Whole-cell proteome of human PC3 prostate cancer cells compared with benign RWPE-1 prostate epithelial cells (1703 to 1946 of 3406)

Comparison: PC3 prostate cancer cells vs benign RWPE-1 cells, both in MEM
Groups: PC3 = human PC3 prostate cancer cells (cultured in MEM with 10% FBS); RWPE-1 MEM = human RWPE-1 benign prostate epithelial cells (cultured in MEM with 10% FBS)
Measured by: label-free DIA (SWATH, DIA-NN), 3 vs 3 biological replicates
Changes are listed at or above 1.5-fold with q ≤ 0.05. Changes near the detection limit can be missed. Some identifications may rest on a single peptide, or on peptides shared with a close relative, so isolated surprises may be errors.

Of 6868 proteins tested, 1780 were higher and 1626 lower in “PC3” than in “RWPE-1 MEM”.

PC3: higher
gene	protein_id	protein	factor	replicates_agreeing	q
FBXO9	Q9UK97	F-box only protein 9	2.3×	3/3	0.0002
HYOU1	Q9Y4L1	Hypoxia up-regulated protein 1	2.3×	3/3	7e-07
CCDC50	Q8IVM0	Coiled-coil domain-containing protein 50	2.3×	3/3	2e-06
LCLAT1	Q6UWP7	Lysocardiolipin acyltransferase 1	2.3×	3/3	7e-07
ELP5	Q8TE02	Elongator complex protein 5	2.3×	3/3	0.0007
PSME4	Q14997	Proteasome activator complex subunit 4	2.3×	3/3	2e-05
SLC39A14	Q15043	Metal cation symporter ZIP14	2.3×	3/3	0.002
SBF1	O95248	Myotubularin-related protein 5	2.3×	3/3	0.0002
TRIO	O75962	Triple functional domain protein	2.3×	3/3	4e-05
RNF31	Q96EP0	E3 ubiquitin-protein ligase RNF31	2.3×	3/3	0.0001
HMMR	O75330	Hyaluronan mediated motility receptor	2.3×	3/3	0.0006
SLC12A7	Q9Y666	Solute carrier family 12 member 7	2.3×	3/3	4e-06
ASMTL	O95671	Probable bifunctional dTTP/UTP pyrophosphatase/methyltransferase protein	2.3×	3/3	0.0001
CLMN	Q96JQ2	Calmin	2.3×	2/2	7e-05
HSPA13	P48723	Heat shock 70 kDa protein 13	2.3×	3/3	1e-05
SOS1	Q07889	Son of sevenless homolog 1	2.3×	3/3	4e-05
TMEM9	Q9P0T7	Proton-transporting V-type ATPase complex assembly regulator TMEM9	2.3×	3/3	3e-05
FOXRED1	Q96CU9	FAD-dependent oxidoreductase domain-containing protein 1	2.3×	3/3	2e-06
MLF2	Q15773	Myeloid leukemia factor 2	2.3×	3/3	0.0009
USP19	O94966	Ubiquitin carboxyl-terminal hydrolase 19	2.3×	3/3	1e-05
GBP4	Q96PP9	Guanylate-binding protein 4	2.3×	3/3	0.0001
FLOT1	O75955	Flotillin-1	2.3×	3/3	9e-05
TPRG1L	Q5T0D9	Tumor protein p63-regulated gene 1-like protein	2.3×	3/3	1e-05
AKT1	P31749	RAC-alpha serine/threonine-protein kinase	2.3×	3/3	1e-05
CAMK2G	Q13555	Calcium/calmodulin-dependent protein kinase type II subunit gamma	2.3×	3/3	8e-06
ERLEC1	Q96DZ1	Endoplasmic reticulum lectin 1	2.3×	3/3	0.0002
QARS1	P47897	Glutamine--tRNA ligase	2.3×	3/3	1e-05
ARMCX3	Q9UH62	Armadillo repeat-containing X-linked protein 3	2.3×	3/3	1e-06
RNF213	Q63HN8	E3 ubiquitin-protein ligase RNF213	2.3×	3/3	3e-05
ROCK2	O75116	Rho-associated protein kinase 2	2.3×	3/3	8e-07
GOLPH3L	Q9H4A5	Golgi phosphoprotein 3-like	2.3×	3/3	3e-05
GOLGA4	Q13439	Golgin subfamily A member 4	2.3×	3/3	5e-06
VPS41	P49754	Vacuolar protein sorting-associated protein 41 homolog	2.3×	3/3	1e-05
ABCF3	Q9NUQ8	ATP-binding cassette sub-family F member 3	2.3×	3/3	3e-06
MFSD1	Q9H3U5	Lysosomal dipeptide transporter MFSD1	2.3×	3/3	0.0002
INPP4B	O15327	Inositol polyphosphate 4-phosphatase type II	2.3×	3/3	0.001
TBC1D20	Q96BZ9	TBC1 domain family member 20	2.3×	3/3	0.0002
TBCEL	Q5QJ74	Tubulin-specific chaperone cofactor E-like protein	2.3×	3/3	5e-06
ZNF654	Q8IZM8	Zinc finger protein 654	2.3×	3/3	0.002
ARHGEF11	O15085	Rho guanine nucleotide exchange factor 11	2.3×	3/3	5e-05
UHRF2	Q96PU4	E3 ubiquitin-protein ligase UHRF2	2.3×	3/3	6e-05
CLASP2	O75122	CLIP-associating protein 2	2.3×	3/3	5e-05
CASKIN2	Q8WXE0	Caskin-2	2.3×	3/3	1e-06
MICAL1	Q8TDZ2	[F-actin]-monooxygenase MICAL1	2.3×	3/3	0.0002
PUSL1	Q8N0Z8	tRNA pseudouridine synthase-like 1	2.3×	3/3	0.01
NUB1	Q9Y5A7	NEDD8 ultimate buster 1	2.3×	3/3	4e-06
CBX8	Q9HC52	Chromobox protein homolog 8	2.3×	3/3	3e-06
PPP6R2	O75170	Serine/threonine-protein phosphatase 6 regulatory subunit 2	2.3×	3/3	5e-05
ZSWIM8	A7E2V4	Zinc finger SWIM domain-containing protein 8	2.3×	3/3	5e-05
ERO1A	Q96HE7	ERO1-like protein alpha	2.3×	3/3	3e-06
HPS3	Q969F9	BLOC-2 complex member HPS3	2.3×	3/3	0.0009
ARAF	P10398	Serine/threonine-protein kinase A-Raf	2.3×	3/3	6e-06
GBE1	Q04446	1,4-alpha-glucan-branching enzyme	2.3×	3/3	8e-07
PDK3	Q15120	[Pyruvate dehydrogenase (acetyl-transferring)] kinase isozyme 3, mitochondrial	2.3×	3/3	6e-06
RRAS	P10301	Ras-related protein R-Ras	2.3×	3/3	4e-06
GNPTG	Q9UJJ9	N-acetylglucosamine-1-phosphotransferase subunit gamma	2.3×	3/3	0.0001
TUBGCP5	Q96RT8	Gamma-tubulin complex component 5	2.3×	3/3	0.0008
FBXO4	Q9UKT5	F-box only protein 4	2.3×	3/3	0.002
OXR1	Q8N573	Oxidation resistance protein 1	2.3×	3/3	1e-05
SYAP1	Q96A49	Synapse-associated protein 1	2.3×	3/3	8e-07
C11orf54	Q9H0W9	Ester hydrolase C11orf54	2.3×	3/3	9e-06
DCAKD	Q8WVC6	Dephospho-CoA kinase domain-containing protein	2.3×	3/3	8e-06
DOCK6	Q96HP0	Dedicator of cytokinesis protein 6	2.3×	3/3	0.0006
PPP1R9B	Q96SB3	Neurabin-2	2.3×	3/3	1e-05
ITGA5	P08648	Integrin alpha-5	2.2×	3/3	0.001
FUCA2	Q9BTY2	Plasma alpha-L-fucosidase	2.2×	3/3	3e-05
SLC39A10	Q9ULF5	Zinc transporter ZIP10	2.2×	3/3	0.0002
AKR1C3	P42330	Aldo-keto reductase family 1 member C3	2.2×	3/3	5e-05
C7orf25	Q9BPX7	UPF0415 protein C7orf25	2.2×	3/3	0.001
GIT2	Q14161	ARF GTPase-activating protein GIT2	2.2×	3/3	2e-05
PPM1H	Q9ULR3	Protein phosphatase 1H	2.2×	3/3	2e-05
TSPAN13/TSPAN31	O95857	Tetraspanin-13	2.2×	3/3	8e-06
SAMD8	Q96LT4	Sphingomyelin synthase-related protein 1	2.2×	3/3	5e-05
FYCO1	Q9BQS8	FYVE and coiled-coil domain-containing protein 1	2.2×	3/3	5e-06
TRIM47	Q96LD4	E3 ubiquitin-protein ligase TRIM47	2.2×	3/3	1e-05
RAB3A	P20336	Ras-related protein Rab-3A	2.2×	3/3	3e-05
SEPTIN11	Q9NVA2	Septin-11	2.2×	3/3	7e-07
GGA3	Q9NZ52	ADP-ribosylation factor-binding protein GGA3	2.2×	3/3	0.0001
RAB5A	P20339	Ras-related protein Rab-5A	2.2×	3/3	3e-06
FABP5	Q01469	Fatty acid-binding protein 5	2.2×	3/3	2e-05
TRAPPC9	Q96Q05	Trafficking protein particle complex subunit 9	2.2×	3/3	0.0002
HDLBP	Q00341	Vigilin	2.2×	3/3	7e-07
FN3KRP	Q9HA64	Ketosamine-3-kinase	2.2×	3/3	6e-06
UNC13B	O14795	Protein unc-13 homolog B	2.2×	3/3	5e-05
DTX3L	Q8TDB6	E3 ubiquitin-protein ligase DTX3L	2.2×	3/3	2e-06
CRELD2	Q6UXH1	Protein disulfide isomerase CRELD2	2.2×	3/3	0.007
SLC35E1	Q96K37	Solute carrier family 35 member E1	2.2×	3/3	0.0001
PARG	Q86W56	Poly(ADP-ribose) glycohydrolase	2.2×	3/3	1e-05
AP5M1	Q9H0R1	AP-5 complex subunit mu-1	2.2×	3/3	0.0002
SCFD2	Q8WU76	Sec1 family domain-containing protein 2	2.2×	3/3	3e-05
GDI1	P31150	Rab GDP dissociation inhibitor alpha	2.2×	3/3	8e-07
ISG20	Q96AZ6	Interferon-stimulated gene 20 kDa protein	2.2×	3/3	0.0001
AP5Z1	O43299	AP-5 complex subunit zeta-1	2.2×	3/3	5e-05
ESYT1	Q9BSJ8	Extended synaptotagmin-1	2.2×	3/3	8e-07
BIN1	O00499	Myc box-dependent-interacting protein 1	2.2×	3/3	3e-05
ALKBH3	Q96Q83	Alpha-ketoglutarate-dependent dioxygenase alkB homolog 3	2.2×	3/3	0.006
XXYLT1	Q8NBI6	Xyloside xylosyltransferase 1	2.2×	3/3	4e-05
NFKBIE	O00221	NF-kappa-B inhibitor epsilon	2.2×	3/3	0.0003
THUMPD3	Q9BV44	tRNA (guanine(6)-N(2))-methyltransferase THUMP3	2.2×	3/3	6e-06
FKBP1A	P62942	Peptidyl-prolyl cis-trans isomerase FKBP1A	2.2×	3/3	2e-05
CD47	Q08722	Leukocyte surface antigen CD47	2.2×	3/3	4e-05
CGGBP1	Q9UFW8	CGG triplet repeat-binding protein 1	2.2×	3/3	2e-05
AHR	P35869	Aryl hydrocarbon receptor	2.2×	3/3	6e-05
PDIA6	Q15084	Protein disulfide-isomerase A6	2.2×	3/3	7e-07
RBSN	Q9H1K0	Rabenosyn-5	2.2×	3/3	0.0002
USP9X	Q93008	Ubiquitin carboxyl-terminal hydrolase 9X	2.2×	3/3	6e-06
TRIM3	O75382	Tripartite motif-containing protein 3	2.2×	3/3	1e-05
SIGIRR	Q6IA17	Single Ig IL-1-related receptor	2.2×	3/3	0.0001
CALCOCO2	Q13137	Calcium-binding and coiled-coil domain-containing protein 2	2.2×	3/3	2e-05
RRBP1	Q9P2E9	Ribosome-binding protein 1	2.2×	3/3	1e-06
PDZD8	Q8NEN9	PDZ domain-containing protein 8	2.2×	3/3	4e-05
RAB11FIP5	Q9BXF6	Rab11 family-interacting protein 5	2.2×	3/3	0.0002
CLIC4	Q9Y696	Chloride intracellular channel protein 4	2.2×	3/3	1e-06
HAX1	O00165	HCLS1-associated protein X-1	2.2×	3/3	3e-06
PDZD11	Q5EBL8	PDZ domain-containing protein 11	2.2×	3/3	5e-05
STIM1	Q13586	Stromal interaction molecule 1	2.2×	3/3	7e-06
TTL	Q8NG68	Tubulin--tyrosine ligase	2.2×	3/3	0.004
TIMMDC1	Q9NPL8	Complex I assembly factor TIMMDC1, mitochondrial	2.2×	3/3	2e-05
NCKIPSD	Q9NZQ3	NCK-interacting protein with SH3 domain	2.2×	3/3	5e-05
DPP9	Q86TI2	Dipeptidyl peptidase 9	2.2×	3/3	4e-06
HAUS6	Q7Z4H7	HAUS augmin-like complex subunit 6	2.2×	3/3	0.0001
ZC3H7B	Q9UGR2	Zinc finger CCCH domain-containing protein 7B	2.2×	3/3	2e-05

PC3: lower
symbol	accession	protein_name	factor	replicates_agreeing	q
DHX38	Q92620	Pre-mRNA-splicing factor ATP-dependent RNA helicase PRP16	2×	3/3	2e-05
MCUR1	Q96AQ8	Mitochondrial calcium uniporter regulator 1	2×	3/3	9e-06
ARL8A	Q96BM9	ADP-ribosylation factor-like protein 8A	2×	3/3	5e-06
RNPC3	Q96LT9	RNA-binding region-containing protein 3	2×	2/2	0.01
GBP1	P32455	Guanylate-binding protein 1	2×	3/3	3e-06
KRAS	P01116	GTPase KRas	2×	3/3	3e-05
NT5DC1	Q5TFE4	5'-nucleotidase domain-containing protein 1	2×	3/3	2e-06
SOD2	P04179	Superoxide dismutase [Mn], mitochondrial	2×	3/3	2e-05
MTERF1	Q99551	Transcription termination factor 1, mitochondrial	2×	2/2	0.005
KYAT3	Q6YP21	Kynurenine--oxoglutarate transaminase 3	2×	3/3	2e-06
IFNGR1	P15260	Interferon gamma receptor 1	2×	3/3	0.02
DPCD	Q9BVM2	Protein DPCD	2×	3/3	5e-06
MAPK13	O15264	Mitogen-activated protein kinase 13	2×	3/3	1e-05
TPD52L1	Q16890	Tumor protein D53	2×	3/3	0.0004
PSME3	P61289	Proteasome activator complex subunit 3	2×	3/3	5e-06
TSPAN9	O75954	Tetraspanin-9	2×	2/2	0.005
RNF113A	O15541	E3 ubiquitin-protein ligase RNF113A	2×	3/3	0.0001
RPL7L1	Q6DKI1	Ribosomal protein uL30-like	2×	3/3	9e-05
CSTF2	P33240	Cleavage stimulation factor subunit 2	2×	3/3	9e-05
WBP11	Q9Y2W2	WW domain-binding protein 11	2×	3/3	3e-05
GAR1	Q9NY12	H/ACA ribonucleoprotein complex subunit 1	2×	3/3	2e-05
RNPEP	Q9H4A4	Aminopeptidase B	2×	3/3	1e-06
WDR41	Q9HAD4	WD repeat-containing protein 41	2×	2/2	0.001
DDX20	Q9UHI6	Probable ATP-dependent RNA helicase DDX20	2×	3/3	4e-05
TNKS1BP1	Q9C0C2	182 kDa tankyrase-1-binding protein	2×	3/3	2e-05
HMOX2	P30519	Heme oxygenase 2	2×	3/3	3e-06
MMAA	Q8IVH4	Methylmalonic aciduria type A protein, mitochondrial	2×	3/3	0.001
BCLAF1	Q9NYF8	Bcl-2-associated transcription factor 1	2×	3/3	3e-06
HADHA	P40939	Trifunctional enzyme subunit alpha, mitochondrial	2×	3/3	1e-06
GTF2F1	P35269	General transcription factor IIF subunit 1	2×	3/3	5e-06
H2AC21	Q8IUE6	Histone H2A type 2-B	2×	3/3	3e-05
SLC7A6	Q92536	Y+L amino acid transporter 2	2×	3/3	5e-05
PKP1	Q13835	Plakophilin-1	2×	3/3	8e-06
SPCS3	P61009	Signal peptidase complex subunit 3	2×	3/3	1e-06
ARL3	P36405	ADP-ribosylation factor-like protein 3	2×	3/3	1e-06
NUDT12	Q9BQG2	NAD-capped RNA hydrolase NUDT12	2×	3/3	2e-05
PPIL4	Q8WUA2	Peptidyl-prolyl cis-trans isomerase-like 4	2×	3/3	3e-05
DDX24	Q9GZR7	ATP-dependent RNA helicase DDX24	2×	3/3	2e-05
SRSF10	O75494	Serine/arginine-rich splicing factor 10	2×	3/3	0.0001
MTHFS	P49914	5-formyltetrahydrofolate cyclo-ligase	2×	3/3	0.0001
RPL35	P42766	Large ribosomal subunit protein uL29	2×	3/3	4e-06
CHTOP	Q9Y3Y2	Chromatin target of PRMT1 protein	2×	3/3	2e-06
TBP	P20226	TATA-box-binding protein	2×	3/3	0.0001
MRE11	P49959	Double-strand break repair protein MRE11	2×	3/3	2e-06
LACTB	P83111	Serine beta-lactamase-like protein LACTB, mitochondrial	2×	3/3	2e-06
FBL	P22087	rRNA 2'-O-methyltransferase fibrillarin	2×	3/3	6e-05
DBR1	Q9UK59	Lariat debranching enzyme	2×	3/3	6e-06
IPO11	Q9UI26	Importin-11	2×	3/3	6e-05
GPS2	Q13227	G protein pathway suppressor 2	2×	3/3	0.002
GTF2B	Q00403	Transcription initiation factor IIB	2×	3/3	5e-06
AK1	P00568	Adenylate kinase isoenzyme 1	2×	3/3	4e-06
MAN2A1	Q16706	Alpha-mannosidase 2	2×	3/3	0.0001
ESRP2	Q9H6T0	Epithelial splicing regulatory protein 2	2×	3/3	4e-05
NOC2L	Q9Y3T9	Nucleolar complex protein 2 homolog	2×	3/3	3e-06
GLDC	P23378	Glycine dehydrogenase (decarboxylating), mitochondrial	2×	3/3	4e-05
IRF2BP2	Q7Z5L9	Interferon regulatory factor 2-binding protein 2	2×	3/3	4e-05
NPM1	P06748	Nucleophosmin	2×	3/3	4e-05
DIDO1	Q9BTC0	Death-inducer obliterator 1	1.9×	3/3	7e-06
RPP38	P78345	Ribonuclease P protein subunit p38	1.9×	3/3	3e-05
CDC40	O60508	Pre-mRNA-processing factor 17	1.9×	3/3	0.0002
RBM34	P42696	RNA-binding protein 34	1.9×	3/3	0.0002
SNX8	Q9Y5X2	Sorting nexin-8	1.9×	3/3	2e-05
RBM7	Q9Y580	RNA-binding protein 7	1.9×	3/3	1e-05
AKAP13	Q12802	A-kinase anchor protein 13	1.9×	3/3	2e-05
MVK	Q03426	Mevalonate kinase	1.9×	3/3	5e-06
GTF2F2	P13984	General transcription factor IIF subunit 2	1.9×	3/3	8e-06
ABHD4	Q8TB40	(Lyso)-N-acylphosphatidylethanolamine lipase	1.9×	3/3	0.0004
HINT2	Q9BX68	Adenosine 5'-monophosphoramidase HINT2	1.9×	3/3	2e-05
LSS	P48449	Lanosterol synthase	1.9×	3/3	2e-06
PARD6B	Q9BYG5	Partitioning defective 6 homolog beta	1.9×	3/3	5e-05
PUM3	Q15397	Pumilio homolog 3	1.9×	3/3	5e-06
AQR	O60306	RNA helicase aquarius	1.9×	3/3	2e-06
URM1	Q9BTM9	Ubiquitin-related modifier 1	1.9×	3/3	0.005
DDX50	Q9BQ39	ATP-dependent RNA helicase DDX50	1.9×	3/3	0.0001
SLC25A24	Q6NUK1	Mitochondrial adenyl nucleotide antiporter SLC25A24	1.9×	3/3	3e-06
ATP1A1	P05023	Sodium/potassium-transporting ATPase subunit alpha-1	1.9×	3/3	1e-06
SRSF6	Q13247	Serine/arginine-rich splicing factor 6	1.9×	3/3	9e-06
TDG	Q13569	G/T mismatch-specific thymine DNA glycosylase	1.9×	3/3	0.001
RPRD1B	Q9NQG5	Regulation of nuclear pre-mRNA domain-containing protein 1B	1.9×	3/3	5e-06
INTS15	Q96N11	Integrator complex subunit 15	1.9×	3/3	0.004
MARCHF5	Q9NX47	E3 ubiquitin-protein ligase MARCHF5	1.9×	3/3	4e-05
RAD17	O75943	Cell cycle checkpoint protein RAD17	1.9×	3/3	0.004
NOL7	Q9UMY1	U3 small nucleolar RNA-associated protein NOL7	1.9×	3/3	8e-06
EPB41L5	Q9HCM4	Band 4.1-like protein 5	1.9×	3/3	0.003
UBE2K	P61086	Ubiquitin-conjugating enzyme E2 K	1.9×	3/3	2e-06
MORF4L1	Q9UBU8	Mortality factor 4-like protein 1	1.9×	3/3	2e-05
FTO	Q9C0B1	Alpha-ketoglutarate-dependent dioxygenase FTO	1.9×	3/3	3e-06
NRDE2	Q9H7Z3	Nuclear exosome regulator NRDE2	1.9×	3/3	0.0002
JMY	Q8N9B5	Junction-mediating and -regulatory protein	1.9×	3/3	0.001
RSRC1	Q96IZ7	Serine/Arginine-related protein 53	1.9×	3/3	0.002
LMNB1	P20700	Lamin-B1	1.9×	3/3	5e-06
PPP1R3D	O95685	Protein phosphatase 1 regulatory subunit 3D	1.9×	3/3	6e-05
SRSF4	Q08170	Serine/arginine-rich splicing factor 4	1.9×	3/3	2e-05
RAPGEF1	Q13905	Rap guanine nucleotide exchange factor 1	1.9×	2/2	0.005
PABPN1	Q86U42	Polyadenylate-binding protein 2	1.9×	3/3	2e-05
RRP1	P56182	Ribosomal RNA processing protein 1 homolog A	1.9×	3/3	1e-05
HNRNPD	Q14103	Heterogeneous nuclear ribonucleoprotein D0	1.9×	3/3	1e-05
MRPL22	Q9NWU5	Large ribosomal subunit protein uL22m	1.9×	3/3	4e-06
WTAP	Q15007	Pre-mRNA-splicing regulator WTAP	1.9×	3/3	4e-05
CCDC9	Q9Y3X0	Coiled-coil domain-containing protein 9	1.9×	3/3	2e-05
MAPRE1	Q15691	Microtubule-associated protein RP/EB family member 1	1.9×	3/3	5e-06
RBBP6	Q7Z6E9	E3 ubiquitin-protein ligase RBBP6	1.9×	3/3	5e-05
SLC39A1	Q9NY26	Zinc transporter ZIP1	1.9×	3/3	0.02
SYNCRIP	O60506	Heterogeneous nuclear ribonucleoprotein Q	1.9×	3/3	6e-06
ZNFX1	Q9P2E3	NFX1-type zinc finger-containing protein 1	1.9×	3/3	3e-05
CIZ1	Q9ULV3	Cip1-interacting zinc finger protein	1.9×	3/3	0.0002
SLC6A9	P48067	Sodium- and chloride-dependent glycine transporter 1	1.9×	3/3	0.004
IDH2	P48735	Isocitrate dehydrogenase [NADP], mitochondrial	1.9×	3/3	2e-06
HOOK1	Q9UJC3	Protein Hook homolog 1	1.9×	3/3	4e-06
SYF2	O95926	Pre-mRNA-splicing factor SYF2	1.9×	3/3	2e-05
CLPX	O76031	ATP-dependent clpX-like chaperone, mitochondrial	1.9×	3/3	2e-06
RPP30	P78346	Ribonuclease P protein subunit p30	1.9×	3/3	5e-06
SMIM12	Q96EX1	Small integral membrane protein 12	1.9×	3/3	0.0001
FUNDC1	Q8IVP5	FUN14 domain-containing protein 1	1.9×	3/3	0.04
KIF2A	O00139	Kinesin-like protein KIF2A	1.9×	3/3	6e-06
ECI1	P42126	Enoyl-CoA delta isomerase 1, mitochondrial	1.9×	3/3	3e-06
SCAF8	Q9UPN6	SR-related and CTD-associated factor 8	1.9×	3/3	0.0002
MATR3	P43243	Matrin-3	1.9×	3/3	2e-06
CCDC124	Q96CT7	Coiled-coil domain-containing protein 124	1.9×	3/3	3e-06
HADHB	P55084	Trifunctional enzyme subunit beta, mitochondrial	1.9×	3/3	4e-06
H2BC26	Q8N257	Histone H2B type 3-B	1.9×	3/3	4e-05
SDHC	Q99643	Succinate dehydrogenase cytochrome b560 subunit, mitochondrial	1.9×	3/3	0.001